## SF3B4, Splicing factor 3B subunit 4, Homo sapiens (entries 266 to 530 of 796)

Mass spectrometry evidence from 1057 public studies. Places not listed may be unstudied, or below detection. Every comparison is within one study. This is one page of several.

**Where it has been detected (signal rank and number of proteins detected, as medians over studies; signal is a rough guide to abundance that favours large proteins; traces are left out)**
- PC-3 cells — no. 1900 of 6400 (9 studies, middle half 1500 to 2100)
- mammary xenograft tumor (Homo sapiens with Mus musculus) — no. 2200 of 8100 (1 study)
- choroid plexus organoids — no. 1900 of 6300 (1 study)
- 451Lu cells — no. 1500 of 4000 (1 study)
- KYSE-270 cells — no. 2200 of 8300 (1 study)
- SK-N-SH cells (Homo sapiens with West Nile virus) — no. 1400 of 3200 (1 study)
- DKFZ-BT40 cells — no. 1800 of 5600 (1 study)
- iPSC-derived midbrain dopaminergic neurons — no. 2000 of 6800 (2 studies, 1700 to 2300)
- jejunal mucosa — no. 1900 of 6400 (1 study)
- LNCaP cells — no. 1900 of 6000 (7 studies, 1400 to 2200)
- SW48 cells — no. 1400 of 3400 (1 study)
- HK-2 cells — no. 1700 of 4600 (2 studies, 770 to 2500)
- iPSC-derived myoblasts — no. 1800 of 5700 (1 study)
- MCF10A cells — no. 2000 of 6800 (6 studies, 990 to 2300)
- HEK293T cells (Homo sapiens with Severe acute respiratory syndrome coronavirus 2) — no. 1800 of 5200 (1 study)
- DU145 cells — no. 1900 of 6200 (2 studies, 1500 to 2300)
- PNT1A cells — no. 1800 of 5300 (1 study)
- MKL-1 cells (Homo sapiens with Merkel cell polyomavirus) — no. 1500 of 3900 (1 study)
- SK-N-SH cells (Homo sapiens with Japanese encephalitis virus) — no. 1400 of 3200 (1 study)
- liver endothelial cells — no. 2300 of 8400 (1 study)
- breast cell lines — no. 1200 of 2300 (1 study)
- A673 cells — no. 1900 of 5900 (2 studies, 1300 to 2500)
- ACHN cells — no. 1500 of 3400 (1 study)
- olfactory neuroepithelial cells — no. 1300 of 2900 (1 study)
- ES-2 cells — no. 1700 of 4800 (1 study)
- Kasumi-1 cells — no. 1700 of 4500 (3 studies, 1600 to 2300)
- lung adenocarcinoma cells — no. 2100 of 7100 (2 studies, 1600 to 2600)
- pancreas — no. 2000 of 6200 (3 studies, 1800 to 3500)
- NB4 cells — no. 1700 of 4900 (2 studies, 1500 to 2000)
- A431 cells — no. 2000 of 6200 (4 studies, 1400 to 2700)
- DLD-1 cells — no. 1500 of 3800 (8 studies, middle half 1400 to 1700)
- SeAx cells — no. 1500 of 3500 (1 study)
- WPMY-1 cells — no. 1400 of 3100 (1 study)
- pancreatic duct-like organoids — no. 1800 of 5200 (2 studies, 1200 to 2400)
- THP-1 cells (Homo sapiens with Mycobacterium marinum) — no. 1400 of 3100 (1 study)
- myotubes — no. 1700 of 4800 (1 study)
- mature scar — no. 950 of 1400 (1 study)
- HEK293A cells — no. 1700 of 4400 (1 study)
- tumor pericytes — no. 1900 of 5600 (1 study)
- glioma stem cells — no. 2400 of 8500 (2 studies, 1400 to 3300)
- cardiac organoids — no. 1800 of 5200 (2 studies, 1700 to 2000)
- lung alveoli — no. 1100 of 1700 (1 study)
- CD8+ T cells — no. 1100 of 2000 (2 studies, 870 to 1400)
- articular chondrocytes — no. 2200 of 7200 (1 study)
- EGI-1 cells — no. 2000 of 5800 (1 study)
- lung endothelial cells — no. 2400 of 8500 (1 study)
- U937 cells — no. 1900 of 5400 (6 studies, 1600 to 3300)
- skin fibroblasts — no. 1700 of 4500 (6 studies, 1200 to 3900)
- synovial fibroblasts — no. 1600 of 4100 (2 studies, 1000 to 2300)
- BT-20 cells — no. 2000 of 6000 (2 studies, 1700 to 2400)
- amniotic fluid cells — no. 1300 of 2700 (1 study)
- liver sinusoidal endothelial cells — no. 2100 of 6800 (1 study)
- pluripotent stem cells — no. 2000 of 5600 (1 study)
- hTERT RPE-1 cells — no. 2200 of 7100 (3 studies, 1600 to 2700)
- VCaP cells — no. 2100 of 6300 (2 studies, 1600 to 2500)
- low-density neutrophils — no. 1500 of 3200 (1 study)
- H1792 cells — no. 1400 of 2900 (1 study)
- BPH1 cells — no. 1100 of 1600 (1 study)
- gastric cancer cell lines — no. 2300 of 7500 (1 study)
- HCC1937 cells — no. 1700 of 4100 (1 study)
- retina — no. 1700 of 4100 (2 studies, 1100 to 2300)
- A549 cells (Homo sapiens with Simian adenovirus Y25 with Severe acute respiratory syndrome coronavirus 2) — no. 2100 of 6400 (1 study)
- OE19 cells — no. 1500 of 3200 (1 study)
- lentoid bodies — no. 2500 of 8700 (1 study)
- blood outgrowth endothelial cells — no. 2500 of 8300 (1 study)
- intestinal organoid monolayers (Homo sapiens with microbial community) — no. 2200 of 6300 (1 study)
- UM-UC-3 cells — no. 1700 of 4100 (2 studies, 1400 to 2100)
- MDA-MB-468 cells — no. 2000 of 5400 (4 studies, 1100 to 2400)
- T24 cells — no. 1800 of 4400 (4 studies, 190 to 2100)
- SEM cells — no. 2400 of 8100 (1 study)
- granulosa cells — no. 1700 of 4000 (4 studies, 680 to 1900)
- NCI-H838 cells — no. 1500 of 3100 (1 study)
- COR-L24 cells — no. 2500 of 8500 (1 study)
- peripheral blood mononuclear cells — no. 2100 of 6100 (4 studies, 1500 to 2200)
- SW480 cells — no. 2200 of 6500 (7 studies, 760 to 5000)
- RKO cells — no. 2100 of 5900 (7 studies, 1200 to 3500)
- Expi293F cells — no. 1600 of 3400 (1 study)
- bronchial epithelial cells (Homo sapiens with Severe acute respiratory syndrome coronavirus 2) — no. 2000 of 5400 (1 study)
- HSMM-C3 cells — no. 1800 of 4100 (1 study)
- SUM159PT cells — no. 2000 of 5500 (3 studies, 1700 to 4900)
- A431/CCKBR cells — no. 1600 of 3500 (1 study)
- CFPAC-1 cells — no. 1300 of 2100 (1 study)
- A549 cells (Homo sapiens with Influenza B virus) — no. 2000 of 5300 (1 study)
- pheochromocytoma cells — no. 1700 of 3600 (1 study)
- MDA-MB-231 cells — no. 1900 of 4600 (30 studies, middle half 1600 to 2300)
- JeKo-1 cells — no. 2100 of 5500 (1 study)
- renal proximal tubular epithelial cells (Homo sapiens with BK polyomavirus) — no. 2400 of 7500 (1 study)
- B-ALL cells — no. 1200 of 1800 (1 study)
- bone marrow stromal stem cells — no. 1700 of 3700 (1 study)
- NB1 cells — no. 2500 of 8300 (2 studies, 1500 to 3600)
- H1944 cells — no. 1400 of 2700 (1 study)
- HPAC cells — no. 1800 of 4100 (2 studies, 1200 to 2400)
- LS174T cells — no. 1900 of 4700 (2 studies, 1400 to 2400)
- HPNE cells — no. 2000 of 4900 (1 study)
- ME-1 cells — no. 2100 of 5800 (1 study)
- hESC-derived organoids — no. 2400 of 7200 (1 study)
- glioblastoma cells — no. 2000 of 5000 (6 studies, 920 to 3900)
- bronchial epithelial cells (Homo sapiens with Severe acute respiratory syndrome-related coronavirus) — no. 2100 of 5400 (1 study)
- melanoma tumor — no. 1500 of 2700 (1 study)
- bronchial epithelial cells — no. 1900 of 4600 (2 studies, 1400 to 2500)
- pericytes — no. 2300 of 6500 (1 study)
- monocytes — no. 1700 of 3400 (2 studies, 1500 to 1800)
- iPSC-derived neural cells — no. 2600 of 8300 (1 study)
- liver metastasis — no. 2400 of 7000 (1 study)
- midbrain organoids — no. 1400 of 2500 (1 study)
- LM2 cells — no. 2500 of 7400 (1 study)
- A1847 cells — no. 1900 of 4400 (1 study)
- renal proximal tubular epithelial cells — no. 2500 of 7500 (1 study)
- dermal microvascular endothelial cells — no. 2300 of 6700 (2 studies, 1800 to 2800)
- Ewing sarcoma xenograft tumors (Homo sapiens with Mus musculus) — no. 2100 of 5600 (1 study)
- Caco-2 cells — no. 2000 of 4900 (6 studies, 1500 to 2400)
- skin tumor — no. 2300 of 6500 (1 study)
- BJ-5ta cells — no. 2300 of 6400 (1 study)
- astrocytes — no. 2000 of 4800 (2 studies, 1200 to 2800)
- NCI-H1568 cells — no. 2400 of 7200 (1 study)
- exocrine pancreas — no. 2200 of 5800 (2 studies, 1400 to 3000)
- alveolar type 2 epithelial cells — no. 1500 of 2600 (1 study)
- HepAD38 cells — no. 1900 of 4400 (1 study)
- dental pulp stem cells — no. 1900 of 4400 (1 study)
- ERα-CALUX cells — no. 2000 of 4700 (1 study)
- Capan-2 cells — no. 1700 of 3600 (2 studies, 1200 to 2300)
- cardiac endothelial cells — no. 2700 of 8400 (1 study)
- HaCaT cells (Homo sapiens with Human alphaherpesvirus 1) — no. 2400 of 6600 (1 study)
- OCI-AML2 cells — no. 2100 of 5200 (2 studies, 1700 to 2600)
- KGN cells — no. 1900 of 4100 (3 studies, 980 to 2700)
- PSN1 cells — no. 2800 of 8900 (1 study)
- CaOV3 cells — no. 2100 of 5000 (1 study)
- transplanted colon organoids — no. 2000 of 4700 (1 study)
- 2102Ep cells — no. 1700 of 3200 (1 study)
- SUIT-2 cells — no. 1400 of 2300 (2 studies, 1100 to 1700)
- hepatocyte spheroids — no. 1600 of 3100 (1 study)
- cholangiocytes — no. 2600 of 7500 (1 study)
- IGROV1 cells — no. 2100 of 5200 (1 study)
- pancreatic neuroendocrine neoplasm — no. 2500 of 7000 (1 study)
- C3A cells — no. 1700 of 3400 (1 study)
- monocyte-derived macrophages — no. 2300 of 5800 (5 studies, 1900 to 3100)
- prostate cancer organoids — no. 2500 of 7100 (1 study)
- aortic endothelial cells — no. 2300 of 6100 (2 studies, 2200 to 2500)
- triple-negative breast cancer cells — no. 1400 of 2300 (1 study)
- A549 cells (Homo sapiens with Severe acute respiratory syndrome coronavirus 2) — no. 2000 of 4500 (3 studies, 1100 to 3300)
- GSC456 glioblastoma stem cells — no. 2500 of 7000 (1 study)
- pancreatic tumor — no. 2700 of 8200 (2 studies, 2200 to 3300)
- VM-Cub-1 cells — no. 1500 of 2400 (1 study)
- dentate gyrus — no. 2100 of 4900 (1 study)
- mesenchymal stem cells — no. 2200 of 5100 (2 studies, 1300 to 3100)
- BT12 cells — no. 1500 of 2400 (1 study)
- SQ20B cells — no. 1700 of 3200 (1 study)
- thyroid gland — no. 1900 of 4100 (2 studies, 1900 to 2000)
- pancreatic tumor epithelium — no. 1700 of 3200 (1 study)
- intracellular in epithelial cells (Pseudomonas aeruginosa with Homo sapiens) — no. 2000 of 4200 (1 study)
- ECRF24 cells — no. 1800 of 3300 (1 study)
- neuroblastoma cells — no. 1900 of 3800 (1 study)
- NCI-H1650 cells — no. 1800 of 3300 (1 study)
- RH36 cells — no. 2000 of 4300 (1 study)
- C1R cells — no. 1500 of 2200 (1 study)
- diffuse intrinsic pontine glioma cells — no. 1800 of 3300 (1 study)
- umbilical vein endothelial cells — no. 2300 of 5600 (4 studies, 1100 to 3700)
- JSQ-3 cells — no. 1800 of 3300 (1 study)
- ventricular zone — no. 1600 of 2600 (1 study)
- fibroblasts (Homo sapiens with human cytomegalovirus) — no. 2500 of 6600 (1 study)
- AGS cells — no. 2300 of 5300 (3 studies, 1900 to 2500)
- paraganglioma — no. 1800 of 3500 (1 study)
- HFF-1 cells — no. 2100 of 4700 (4 studies, 1600 to 2600)
- nasal epithelium ALI culture — no. 2000 of 4300 (1 study)
- SCC61 cells — no. 1800 of 3300 (1 study)
- ovarian tumor — no. 2700 of 7300 (3 studies, 1600 to 3200)
- coronary artery endothelial cells — no. 2000 of 3900 (4 studies, 1100 to 2200)
- MCF7 and T47D cells — no. 2700 of 7400 (1 study)
- cortical neurons — no. 1500 of 2200 (1 study)
- H4 neuroglioma cells — no. 1900 of 3500 (1 study)
- bone marrow mesenchymal stromal cells — no. 2200 of 4800 (2 studies, 2100 to 2400)
- glioblastoma stem cells — no. 1700 of 2900 (2 studies, 1400 to 2000)
- lymphoblastoid cells — no. 1900 of 3600 (2 studies, 1400 to 2400)
- nasal epithelium ALI culture (Homo sapiens with Severe acute respiratory syndrome coronavirus 2) — no. 2100 of 4300 (1 study)
- adrenal gland — no. 2700 of 6900 (2 studies, 1700 to 3600)
- HMEC-1 cells — no. 1800 of 3300 (1 study)
- colon mucosa — no. 2000 of 3700 (4 studies, 1400 to 2900)
- MRC-5 cells — no. 2200 of 4700 (2 studies, 780 to 3600)
- SK-OV-3 cells — no. 2200 of 4900 (2 studies, 2200 to 2300)
- heart — no. 1700 of 2800 (1 study)
- keratinocytes — no. 2100 of 4200 (5 studies, 1800 to 2800)
- glioblastoma primary cells — no. 1800 of 3200 (1 study)
- U-87 MG cells — no. 2900 of 7900 (2 studies, 2300 to 3400)
- ABC-1 cells — no. 1900 of 3300 (1 study)
- esophagus — no. 1900 of 3400 (1 study)
- cerebral organoids — no. 2600 of 6100 (7 studies, 620 to 2900)
- medulloblastoma — no. 2900 of 7700 (2 studies, 1300 to 4500)
- pancreatic stroma — no. 2400 of 5300 (1 study)
- colorectal tumor — no. 2400 of 5100 (4 studies, 1100 to 2400)
- N/TERT keratinocytes — no. 2300 of 4700 (1 study)
- iPSC-derived neuronal cells — no. 2900 of 7600 (1 study)
- breast tumor — no. 2200 of 4400 (6 studies, 1500 to 3900)
- neural stem cell spheroids — no. 1700 of 2600 (1 study)
- Burkitt lymphoma tumor — no. 2300 of 4900 (1 study)
- HFFF-TERT fibroblasts — no. 2800 of 6900 (2 studies, 2700 to 2800)
- OE33 cells — no. 2500 of 5500 (1 study)
- astrocytes (Homo sapiens with Human immunodeficiency virus 1 with Severe acute respiratory syndrome coronavirus 2) — no. 2500 of 5600 (1 study)
- regulatory T cells — no. 1900 of 3100 (1 study)
- U1 cells (Homo sapiens with Human immunodeficiency virus 1) — no. 2700 of 6400 (1 study)
- WI-38 cells — no. 1700 of 2500 (1 study)
- naive pluripotent stem cells — no. 2200 of 4300 (1 study)
- blood neutrophils — no. 2200 of 4100 (4 studies, 2000 to 2400)
- pancreatic cancer cells — no. 2700 of 6300 (3 studies, 770 to 2700)
- SK-N-BE(2)-C cells — no. 2300 of 4700 (1 study)
- KURAMOCHI cells — no. 2400 of 5100 (1 study)
- neutrophils — no. 1900 of 3200 (3 studies, 1700 to 2200)
- lung — no. 2300 of 4400 (6 studies, 390 to 3300)
- HFFF-TERT fibroblasts (Homo sapiens with human cytomegalovirus) — no. 2600 of 5800 (1 study)
- dermal lymphatic endothelial cells — no. 2300 of 4600 (1 study)
- WM239A cells — no. 2900 of 7200 (1 study)
- craniopharyngioma — no. 2100 of 3600 (1 study)
- colon — no. 2400 of 4800 (3 studies, 2300 to 3200)
- ARPE-19 cells — no. 3100 of 8300 (1 study)
- HBEC3-KT cells — no. 2400 of 4600 (1 study)
- skin organoid epidermis — no. 2900 of 7100 (1 study)
- giant cell tumor of bone cells — no. 2900 of 7000 (1 study)
- RPTEC/TERT1 cells — no. 2000 of 3300 (2 studies, 1600 to 2500)
- iPSC-derived astrocytes — no. 2900 of 6900 (3 studies, 2000 to 4500)
- cerebellum — no. 2200 of 3900 (1 study)
- Tig120 fibroblasts — no. 2100 of 3500 (1 study)
- high-grade glioma — no. 2400 of 4600 (1 study)
- HFFF-TERT fibroblasts (Homo sapiens with Vaccinia virus) — no. 2900 of 6900 (2 studies, 2700 to 3200)
- CD34+ hematopoietic stem/progenitor cells — no. 3000 of 7000 (1 study)
- SNU-C5 cells (Homo sapiens with Escherichia coli) — no. 3400 of 9100 (1 study)
- Caco-2 cells (Homo sapiens with Severe acute respiratory syndrome coronavirus 2) — no. 2500 of 5100 (4 studies, 1700 to 3500)
- SNU-C5 cells — no. 3200 of 8000 (1 study)
- myoblasts — no. 2100 of 3400 (1 study)
- IMR-32 cells — no. 2000 of 3200 (1 study)
- fibroblasts — no. 2700 of 5700 (6 studies, 1300 to 4600)
- interventricular septum — no. 2600 of 5400 (1 study)
- telencephalic organoids — no. 2800 of 5900 (1 study)
- osteosarcoma cells — no. 3000 of 7100 (1 study)
- astrocytes (Homo sapiens with Severe acute respiratory syndrome coronavirus 2) — no. 2700 of 5600 (1 study)
- conventional CD4+ T cells — no. 2000 of 3000 (1 study)
- A-498 cells — no. 2600 of 5300 (2 studies, 1600 to 3700)
- coronary artery smooth muscle cells — no. 2200 of 3800 (1 study)
- SW1463 cells — no. 3400 of 8600 (1 study)
- myoblasts (Homo sapiens with Zika virus) — no. 2100 of 3300 (1 study)
- JHOC-5 cells — no. 3000 of 6900 (2 studies, 1800 to 4300)
- HPAF-II cells — no. 2300 of 3800 (2 studies, 1700 to 2800)
- placental villi (Homo sapiens with Zika virus) — no. 2100 of 3200 (1 study)
- retinal pigment epithelium — no. 3100 of 7100 (1 study)
- KMS-34 cells — no. 2500 of 4700 (1 study)
- brain microvascular endothelial cells — no. 2600 of 4700 (4 studies, 1600 to 2900)
- stratum corneum — no. 2200 of 3500 (1 study)
- hepatocytes — no. 2600 of 4800 (4 studies, 1700 to 2800)
- primary hepatocytes — no. 2700 of 5400 (2 studies, 2400 to 3100)
- hepatic stellate cells — no. 3000 of 6400 (1 study)
- CD4+CCR6+ T cells — no. 2600 of 5000 (1 study)
- iPSC-derived neurons — no. 3200 of 7400 (4 studies, 530 to 5000)
- cardiac fibroblasts — no. 2400 of 3900 (1 study)
- HFFF-TERT fibroblasts (Homo sapiens with Human betaherpesvirus 5) — no. 3300 of 7800 (1 study)
- fibroblasts (Homo sapiens with Human betaherpesvirus 5) — no. 3100 of 6900 (1 study)
- ovarian clear cell carcinoma cells — no. 2900 of 6100 (1 study)
- QH cells — no. 2200 of 3500 (1 study)
- AC16 cells (Homo sapiens with Severe acute respiratory syndrome coronavirus 2) — no. 2500 of 4400 (1 study)
- honeycomb cyst airway — no. 2200 of 3500 (1 study)
- subcutaneous adipose tissue — no. 2400 of 3900 (1 study)
- placental villi — no. 2200 of 3200 (1 study)
- skin — no. 2100 of 3000 (3 studies, 580 to 2400)
- cultured breast cell line — no. 3200 of 6900 (1 study)
- cardiac microtissue — no. 2200 of 3300 (1 study)
- mitral valve — no. 2100 of 3000 (1 study)
- SW1990 cells — no. 3200 of 7000 (1 study)
- cancer-associated fibroblasts — no. 3100 of 6400 (1 study)